Secreted proteins in conditioned medium of human BXPC3 pancreatic cancer cells (DMSO vehicle) (rows 1–255 of 2555)

BXPC3 is a cell line derived from a human primary pancreatic ductal adenocarcinoma. Proteins released into the culture medium were collected from cells given only the DMSO vehicle. These cells serve as controls for treatment with a BACE2 inhibitor. BACE2 is a protease that processes amyloid-forming proteins such as PMEL.

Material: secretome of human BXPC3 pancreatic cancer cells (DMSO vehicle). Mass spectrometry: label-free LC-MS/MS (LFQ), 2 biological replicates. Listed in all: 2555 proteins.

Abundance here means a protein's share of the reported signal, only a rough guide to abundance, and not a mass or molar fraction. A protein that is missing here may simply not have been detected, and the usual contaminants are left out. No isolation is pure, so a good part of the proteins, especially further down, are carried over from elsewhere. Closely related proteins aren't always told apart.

rank	gene name	name	share (%)	annotated in
1	CLSTN1	Calsyntenin-1	3.1	postsynaptic cell membrane and endoplasmic reticulum
2	CLU	Clusterin	2.6	secreted and cytoplasm
3	AGRN	Agrin	2.6	secreted and extracellular space
4	ENO1	Alpha-enolase	1.8	cytoplasm and cell membrane
5	PLEC	Plectin	1.8	cytoplasm and cytoskeleton
6	LMNA	Prelamin-A/C	1.7	nucleus and nucleoplasm
7	NUCB1	Nucleobindin-1	1.6	Golgi and cytoplasm
8	LGALS3BP	Galectin-3-binding protein	1.3	secreted and extracellular space
9	ACTG1/ACTB	Actin, cytoplasmic 2	1.2	cytoplasm and cytoskeleton
10	KRT8	Keratin, type II cytoskeletal 8	1.2	cytoplasm and nucleus
11	SFN	14-3-3 protein sigma	1.1	cytoplasm and nucleus
12	KRT19	Keratin, type I cytoskeletal 19	1.1	
13	HSPA8	Heat shock cognate 71 kDa protein	1	cytoplasm and melanosome
14	PKM	Pyruvate kinase PKM	0.97	cytoplasm and nucleus
15	B2M	Beta-2-microglobulin	0.96	secreted and cell surface
16	FAM3C	Protein FAM3C	0.93	secreted and cytoplasmic vesicle
17	YWHAE	14-3-3 protein epsilon	0.93	nucleus and cytoplasm
18	GRN	Progranulin	0.93	secreted and lysosome
19	KRT7	Keratin, type II cytoskeletal 7	0.9	cytoplasm
20	CTSD	Cathepsin D	0.88	lysosome and melanosome
21	YWHAZ	14-3-3 protein zeta/delta	0.87	cytoplasm and melanosome
22	HSP90AA1	Heat shock protein HSP 90-alpha	0.83	nucleus and cytoplasm
23	ACTN4	Alpha-actinin-4	0.78	nucleus and cytoplasm
24	IGFBP2	Insulin-like growth factor-binding protein 2	0.76	secreted
25	FLNA	Filamin-A	0.75	cytoplasm and cell cortex
26	CTSB	Cathepsin B	0.75	lysosome and melanosome
27	IGFBP6	Insulin-like growth factor-binding protein 6	0.74	secreted
28	P4HB	Protein disulfide-isomerase	0.69	endoplasmic reticulum and melanosome
29	PRDX1	Peroxiredoxin-1	0.67	cytoplasm and melanosome
30	PPIA	Peptidyl-prolyl cis-trans isomerase A	0.67	cytoplasm and secreted
31	TPI1	Triosephosphate isomerase	0.66	cytoplasm
32	HSPG2	Basement membrane-specific heparan sulfate proteoglycan core protein	0.62	secreted and extracellular space
33	ALDOA	Fructose-bisphosphate aldolase A	0.6	cytoplasm and myofibril
34	HNRNPA2B1	Heterogeneous nuclear ribonucleoproteins A2/B1	0.58	nucleus and nucleoplasm
35	S100A6	Protein S100-A6	0.57	nucleus and cytoplasm
36	HSPA1B/HSPA1A	Heat shock 70 kDa protein 1B	0.56	cytoplasm and cytoskeleton
37	GAPDH	Glyceraldehyde-3-phosphate dehydrogenase	0.56	cytoplasm and cytosol
38	YWHAG	14-3-3 protein gamma	0.55	cytoplasm and cytosol
39	TPM1	Tropomyosin alpha-1 chain	0.55	cytoplasm and cytoskeleton
40	APLP2	Amyloid beta precursor like protein 2	0.54	cell membrane and nucleus
41	GSN	Gelsolin	0.54	cytoplasm and cytoskeleton
42	SDF4	45 kDa calcium-binding protein	0.53	Golgi and cytoplasm
43	HSPA5	Endoplasmic reticulum chaperone BiP	0.52	endoplasmic reticulum and melanosome
44	TIMP1	Metalloproteinase inhibitor 1	0.52	secreted
45	PCSK9	Proprotein convertase subtilisin/kexin type 9	0.5	cytoplasm and secreted
46	CDH1	Cadherin-1	0.49	cell junction and adherens junction
47	PDIA3	Protein disulfide-isomerase A3	0.49	endoplasmic reticulum and melanosome
48	NPM1	Nucleophosmin	0.48	nucleus and nucleolus
49	LSR	Lipolysis-stimulated lipoprotein receptor	0.45	cell membrane and cell junction
50	KRT18	Keratin, type I cytoskeletal 18	0.44	nucleus and cytoplasm
51	AHNAK	Neuroblast differentiation-associated protein AHNAK	0.44	nucleus
52	PPL	Periplakin	0.43	cell junction and desmosome
53	DSG2	Desmoglein-2	0.42	cell membrane and cell junction
54	TINAGL1	Tubulointerstitial nephritis antigen-like	0.42	secreted
55	TKT	Transketolase	0.41	
56	SET/SETSIP	Protein SET	0.41	cytoplasm and cytosol
57	FLNB	Filamin-B	0.38	cytoplasm and cell cortex
58	PGK1	Phosphoglycerate kinase 1	0.38	cytoplasm and cytosol
59	MYH9	Myosin-9	0.38	cytoplasm and cytoskeleton
60	MDH2	Malate dehydrogenase, mitochondrial	0.38	mitochondrion
61	MSN	Moesin	0.38	cell membrane and cytoplasm
62	CALM3/CALM2/CALM1	Calmodulin-3	0.38	cytoplasm and cytoskeleton
63	TMSB4X	Thymosin beta-4	0.36	cytoplasm and cytoskeleton
64	APP	Amyloid-beta precursor protein	0.36	cell membrane and membrane
65	SDC4	Syndecan-4	0.35	membrane and secreted
66	CFH	Complement factor H	0.35	secreted
67	NID1	Nidogen-1	0.34	secreted and extracellular space
68	HSP90AB1	Heat shock protein HSP 90-beta	0.33	cytoplasm and melanosome
69	EZR	Ezrin	0.33	apical cell membrane and cell projection
70	PFN1	Profilin-1	0.32	cytoplasm and cytoskeleton
71	HNRNPA1/HNRNPA1L2/HNRNPA1L3	Heterogeneous nuclear ribonucleoprotein A1	0.32	nucleus and cytoplasm
72	HSPB1	Heat shock protein beta-1	0.31	cytoplasm and nucleus
73	TXN	Thioredoxin	0.3	nucleus and cytoplasm
74	S100A11	Protein S100-A11	0.29	cytoplasm and nucleus
75	HSP90B1	Endoplasmin	0.29	endoplasmic reticulum and sarcoplasmic reticulum lumen
76	YWHAB	14-3-3 protein beta/alpha	0.28	cytoplasm and melanosome
77	CST3	Cystatin-C	0.28	secreted
78	LAMC2	Laminin subunit gamma-2	0.28	secreted and extracellular space
79	GOT2	Aspartate aminotransferase, mitochondrial	0.26	mitochondrion and cell membrane
80	GSTP1	Glutathione S-transferase P	0.25	cytoplasm and mitochondrion
81	GOLM1	Golgi membrane protein 1	0.25	Golgi
82	NECTIN1	Nectin-1	0.25	cell membrane and cell junction
83	ANXA2/ANXA2P2	Annexin A2	0.25	secreted and extracellular space
84	H4C1	Histone H4	0.25	nucleus and chromosome
85	FSCN1	Fascin	0.24	cytoplasm and cytosol
86	CTSH	Pro-cathepsin H	0.23	lysosome
87	PARK7	Parkinson disease protein 7	0.23	cell membrane and cytoplasm
88	PRDX2	Peroxiredoxin-2	0.23	cytoplasm
89	SERPINE1	Plasminogen activator inhibitor 1	0.22	secreted
90	S100P	Protein S100-P	0.22	nucleus and cytoplasm
91	TPT1	Translationally-controlled tumor protein	0.22	cytoplasm
92	SPTAN1	Spectrin alpha chain, non-erythrocytic 1	0.22	cytoplasm and cytoskeleton
93	NCL	Nucleolin	0.22	nucleus and nucleolus
94	LAMA5	Laminin subunit alpha-5	0.22	secreted and extracellular space
95	TALDO1	Transaldolase	0.21	nucleus and cytoplasm
96	CALU	Calumenin	0.21	endoplasmic reticulum and Golgi
97	SPP1	Osteopontin	0.21	secreted
98	LAMB3	Laminin subunit beta-3	0.21	secreted and extracellular space
99	PCNA	Proliferating cell nuclear antigen	0.2	nucleus
100	MYL6	Myosin light polypeptide 6	0.2	
101	NPC2	NPC intracellular cholesterol transporter 2	0.2	secreted and endoplasmic reticulum
102	TGFBI	Transforming growth factor-beta-induced protein ig-h3	0.2	secreted and extracellular space
103	CTSZ	Cathepsin Z	0.2	lysosome
104	PTPRK	Receptor-type tyrosine-protein phosphatase kappa	0.2	cell junction and adherens junction
105	DSP	Desmoplakin	0.19	cell junction and desmosome
106	CD44	CD44 antigen	0.19	cell membrane and cell projection
107	GPI	Glucose-6-phosphate isomerase	0.19	cytoplasm and secreted
108	ALCAM	CD166 antigen	0.19	cell membrane and cell projection
109	CALR	Calreticulin	0.18	endoplasmic reticulum and cytoplasm
110	LAMA3	Laminin subunit alpha-3	0.18	secreted and extracellular space
111	S100A2	Protein S100-A2	0.18	
112	MSLN	Mesothelin	0.18	cell membrane and Golgi
113	PRKCSH	Glucosidase 2 subunit beta	0.18	endoplasmic reticulum
114	COL12A1	Collagen alpha-1(XII) chain	0.18	secreted and extracellular space
115	PDIA4	Protein disulfide-isomerase A4	0.18	endoplasmic reticulum and melanosome
116	EEF1A1P5/EEF1A1/EEF1A2	Putative elongation factor 1-alpha-like 3	0.17	cytoplasm
117	EIF5A/EIF5AL1/EIF5A2	Eukaryotic translation initiation factor 5A-1	0.17	cytoplasm and nucleus
118	GPC1	Glypican-1	0.17	cell membrane and endosome
119	WDR1	WD repeat-containing protein 1	0.17	cytoplasm and cytoskeleton
120	PSMB6	Proteasome subunit beta type-6	0.17	cytoplasm and nucleus
121	CLTB	Clathrin light chain B	0.16	cytoplasmic vesicle membrane and membrane
122	HSPD1	60 kDa heat shock protein, mitochondrial	0.16	mitochondrion
123	AXL	Tyrosine-protein kinase receptor UFO	0.16	cell membrane
124	LMAN2	Vesicular integral-membrane protein VIP36	0.16	endoplasmic reticulum and Golgi
125	LDHB	L-lactate dehydrogenase B chain	0.16	cytoplasm and mitochondrion
126	IL1RL1	Interleukin-1 receptor-like 1	0.16	cell membrane and secreted
127	RPLP2	Large ribosomal subunit protein P2	0.16	
128	LAMB1	Laminin subunit beta-1	0.16	secreted and extracellular space
129	QSOX1	Sulfhydryl oxidase 1	0.15	Golgi and secreted
130	FBLN1	Fibulin-1	0.15	secreted and extracellular space
131	IGFBP4	Insulin-like growth factor-binding protein 4	0.15	secreted
132	NME2	Nucleoside diphosphate kinase B	0.15	cytoplasm and cell projection
133	H3-4/H3C15/H3-3A/…	Histone H3.1t	0.15	nucleus and chromosome
134	TUBA1A/TUBA1C/TUBA3D/…	Tubulin alpha-1A chain	0.15	cytoplasm and cytoskeleton
135	ECM1	Extracellular matrix protein 1	0.15	secreted and extracellular space
136	ADAM10	Disintegrin and metalloproteinase domain-containing protein 10	0.14	cell membrane and Golgi
137	PRSS1/TMPRSS13	Serine protease 1	0.14	secreted and extracellular space
138	LRG1	Leucine-rich alpha-2-glycoprotein	0.14	secreted
139	BCAM	Basal cell adhesion molecule	0.13	cell membrane
140	PTMA	Prothymosin alpha	0.13	nucleus
141	ULBP2	UL16-binding protein 2	0.13	cell membrane and endoplasmic reticulum
142	EEF2	Elongation factor 2	0.13	cytoplasm and nucleus
143	AGR2	Anterior gradient protein 2 homolog	0.13	secreted and endoplasmic reticulum
144	GSS	Glutathione synthetase	0.13	
145	AKR1C1	Aldo-keto reductase family 1 member C1	0.13	cytoplasm and cytosol
146	LTBP4	Latent-transforming growth factor beta-binding protein 4	0.13	secreted and extracellular space
147	NID2	Nidogen-2	0.13	secreted and extracellular space
148	ARHGDIB	Rho GDP-dissociation inhibitor 2	0.13	cytoplasm and cytosol
149	CPA4	Carboxypeptidase A4	0.13	secreted
150	LCP1	Plastin-2	0.13	cytoplasm and cytoskeleton
151	CCT8	T-complex protein 1 subunit theta	0.13	cytoplasm and cytoskeleton
152	TAGLN2	Transgelin-2	0.13	
153	JAG1	Protein jagged-1	0.13	membrane and cell membrane
154	CD109	CD109 antigen	0.13	cell membrane
155	DAG1	Dystroglycan 1	0.13	secreted and extracellular space
156	LCN2	Neutrophil gelatinase-associated lipocalin	0.13	secreted and cytoplasmic granule lumen
157	DKK1	Dickkopf-related protein 1	0.13	secreted
158	DLD	Dihydrolipoyl dehydrogenase, mitochondrial	0.12	mitochondrion and nucleus
159	EFHD2	EF-hand domain-containing protein D2	0.12	membrane raft
160	HSPE1	10 kDa heat shock protein, mitochondrial	0.12	mitochondrion
161	VCP	Transitional endoplasmic reticulum ATPase	0.12	cytoplasm and cytosol
162	SRSF1	Serine/arginine-rich splicing factor 1	0.12	cytoplasm and nucleus
163	LMNB1	Lamin-B1	0.12	nucleus
164	HNRNPA3	Heterogeneous nuclear ribonucleoprotein A3	0.12	nucleus
165	MYL12A/MYL12B	Myosin regulatory light chain 12A	0.12	
166	EFEMP1	EGF-containing fibulin-like extracellular matrix protein 1	0.12	secreted and extracellular space
167	PGAM1	Phosphoglycerate mutase 1	0.12	
168	ANP32A	Acidic leucine-rich nuclear phosphoprotein 32 family member A	0.12	nucleus and cytoplasm
169	AKR1B1	Aldo-keto reductase family 1 member B1	0.12	cytoplasm
170	ATP6AP2	Renin receptor	0.12	endoplasmic reticulum and lysosome
171	MET	Hepatocyte growth factor receptor	0.12	membrane and secreted
172	CAPZB	F-actin-capping protein subunit beta	0.12	cytoplasm and cytoskeleton
173	PSMA3	Proteasome subunit alpha type-3	0.12	cytoplasm and nucleus
174	STIP1	Stress-induced-phosphoprotein 1	0.12	cytoplasm and nucleus
175	RBBP7	Histone-binding protein RBBP7	0.11	nucleus
176	COTL1	Coactosin-like protein	0.11	cytoplasm and cytoskeleton
177	SH3BGRL3	SH3 domain-binding glutamic acid-rich-like protein 3	0.11	cytoplasm and cytosol
178	ADAM9	Disintegrin and metalloproteinase domain-containing protein 9	0.11	cell membrane and secreted
179	ERH	Enhancer of rudimentary homolog	0.11	nucleus
180	CTTN	Src substrate cortactin	0.11	cytoplasm and cytoskeleton
181	FSTL1	Follistatin-related protein 1	0.11	secreted
182	KTN1	Kinectin	0.11	endoplasmic reticulum
183	GLO1	Lactoylglutathione lyase	0.11	
184	GSTO1	Glutathione S-transferase omega-1	0.11	cytoplasm and cytosol
185	EEF1D	Elongation factor 1-delta	0.11	nucleus
186	FAT2	Protocadherin Fat 2	0.1	cell membrane and cell junction
187	RAD23B	UV excision repair protein RAD23 homolog B	0.1	nucleus and cytoplasm
188	NUDC	Nuclear migration protein nudC	0.1	cytoplasm and cytoskeleton
189	TRIM29	Tripartite motif-containing protein 29	0.1	cytoplasm and lysosome
190	PEBP1	Phosphatidylethanolamine-binding protein 1	0.1	cytoplasm
191	HNRNPK	Heterogeneous nuclear ribonucleoprotein K	0.1	cytoplasm and nucleus
192	SERPINB5	Serpin B5	0.1	secreted and extracellular space
193	FAT1	Protocadherin Fat 1	0.1	cell membrane and nucleus
194	FGFBP1	Fibroblast growth factor-binding protein 1	0.1	secreted and extracellular space
195	H2BC26/H2BC21/H2BC3/…	Histone H2B type 3-B	0.1	nucleus and chromosome
196	MVP	Major vault protein	0.099	cytoplasm and nucleus
197	PLS3	Plastin-3	0.099	cytoplasm
198	GOT1	Aspartate aminotransferase, cytoplasmic	0.099	cytoplasm
199	TPR	Nucleoprotein TPR	0.097	nucleus and nuclear pore complex
200	EFNB1	Ephrin-B1	0.097	cell membrane and membrane raft
201	HEXA	Beta-hexosaminidase subunit alpha	0.096	lysosome
202	PVR	Poliovirus receptor	0.095	cell membrane and secreted
203	SEMA4B	Semaphorin-4B	0.095	membrane
204	VCL	Vinculin	0.095	cell membrane and cell junction
205	PCDH1	Protocadherin-1	0.094	cell junction and cell membrane
206	YWHAH	14-3-3 protein eta	0.093	
207	RCN1	Reticulocalbin-1	0.093	endoplasmic reticulum
208	ACAP2	Arf-GAP with coiled-coil, ANK repeat and PH domain-containing protein 2	0.093	cell membrane and endosome membrane
209	BMP1	Bone morphogenetic protein 1	0.092	Golgi and secreted
210	CAP1	Adenylyl cyclase-associated protein 1	0.091	cell membrane
211	HNRNPF	Heterogeneous nuclear ribonucleoprotein F	0.091	nucleus and nucleoplasm
212	LGMN	Legumain	0.091	lysosome
213	S100A10	Protein S100-A10	0.09	
214	CAPZA1	F-actin-capping protein subunit alpha-1	0.089	cytoplasm and cytoskeleton
215	GSR	Glutathione reductase, mitochondrial	0.089	mitochondrion and cytoplasm
216	HYOU1	Hypoxia up-regulated protein 1	0.089	endoplasmic reticulum
217	EEF1G	Elongation factor 1-gamma	0.087	
218	PA2G4	Proliferation-associated protein 2G4	0.087	cytoplasm and nucleus
219	COL6A1	Collagen alpha-1(VI) chain	0.087	secreted and extracellular space
220	PSMA6	Proteasome subunit alpha type-6	0.087	cytoplasm and nucleus
221	NUMA1	Nuclear mitotic apparatus protein 1	0.087	nucleus and nucleoplasm
222	KIAA0319L	Dyslexia-associated protein KIAA0319-like protein	0.086	cytoplasmic granule membrane and Golgi
223	EGFR	Epidermal growth factor receptor	0.086	cell membrane and endoplasmic reticulum
224	AHCY	Adenosylhomocysteinase	0.086	cytoplasm and melanosome
225	FST	Follistatin	0.084	secreted and nucleus
226	SPTBN1	Spectrin beta chain, non-erythrocytic 1	0.084	cytoplasm and cytoskeleton
227	ANXA1	Annexin A1	0.084	nucleus and cytoplasm
228	COL17A1	Collagen alpha-1(XVII) chain	0.083	cell junction and hemidesmosome
229	PTK7	Inactive tyrosine-protein kinase 7	0.083	membrane and cell junction
230	ACTN1	Alpha-actinin-1	0.081	cytoplasm and cytoskeleton
231	C3	Complement C3	0.081	secreted and cell surface
232	GGH	Gamma-glutamyl hydrolase	0.08	secreted and extracellular space
233	SERPINH1	Serpin H1	0.08	endoplasmic reticulum
234	MUC2	Mucin-2	0.08	secreted
235	PRDX6	Peroxiredoxin-6	0.08	cytoplasm and lysosome
236	PRDX5	Peroxiredoxin-5, mitochondrial	0.079	mitochondrion and cytoplasm
237	CP	Ceruloplasmin	0.079	secreted
238	CFL1	Cofilin-1	0.078	nucleus and cytoplasm
239	TARS1	Threonine--tRNA ligase 1, cytoplasmic	0.078	cytoplasm
240	COL7A1	Collagen alpha-1(VII) chain	0.077	secreted and extracellular space
241	RAB11B/RAB11A	Ras-related protein Rab-11B	0.077	recycling endosome membrane and cytoplasmic vesicle
242	EFNA1	Ephrin-A1	0.077	cell membrane and secreted
243	SSBP1	Single-stranded DNA-binding protein, mitochondrial	0.077	mitochondrion
244	PPIB	Peptidyl-prolyl cis-trans isomerase B	0.076	virion and endoplasmic reticulum
245	SRPX2	Sushi repeat-containing protein SRPX2	0.076	secreted and cytoplasm
246	LGALS3	Galectin-3	0.075	cytoplasm and nucleus
247	SFPQ	Splicing factor, proline- and glutamine-rich	0.075	nucleus and cytoplasm
248	RAB2A	Ras-related protein Rab-2A	0.074	endoplasmic reticulum and melanosome
249	LAMC1	Laminin subunit gamma-1	0.074	secreted and extracellular space
250	CCT5	T-complex protein 1 subunit epsilon	0.073	cytoplasm and cytoskeleton
251	LDHA	L-lactate dehydrogenase A chain	0.073	cytoplasm
252	CSE1L	Exportin-2	0.073	cytoplasm and nucleus
253	PSMA4	Proteasome subunit alpha type-4	0.072	cytoplasm and nucleus
254	STMN1	Stathmin	0.07	cytoplasm and cytoskeleton
255	HMGB1	High mobility group protein B1	0.07	nucleus and chromosome

Classic secreted proteins rank near the top, including calsyntenin-1, clusterin, agrin, IGFBP2 and IGFBP6, and the lysosomal proteases cathepsins B and D. Many intracellular proteins are also abundant, such as the epithelial keratins 7, 8 and 19, glycolytic enzymes and 14-3-3 proteins. Conditioned medium commonly carries such proteins from vesicles and dying cells, so not every protein listed is actively secreted. Values are each protein's share of the total signal in the sample, not absolute amounts.